TGGT1_309210 – Putative peroxiredoxin 6, Toxoplasma gondii

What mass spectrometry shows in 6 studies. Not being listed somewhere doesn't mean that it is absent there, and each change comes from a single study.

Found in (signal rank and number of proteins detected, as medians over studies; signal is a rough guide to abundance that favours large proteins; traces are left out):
- tachyzoites; #74 of 4400 (3 studies, 48 to 160)
- cultured cells; #120 of 2600 (1 study)

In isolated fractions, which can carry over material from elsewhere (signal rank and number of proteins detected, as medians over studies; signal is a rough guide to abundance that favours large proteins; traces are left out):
- tachyzoites, vesicle-depleted supernatant; #61 of 510 (1 study)
- tachyzoites, secreted proteins; #89 of 610 (1 study)
- tachyzoites, ectosomes; #66 of 230 (1 study)

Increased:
- Toxoplasma gondii infection vs uninfected, in cultured human cells: quantified only in infected (n=6)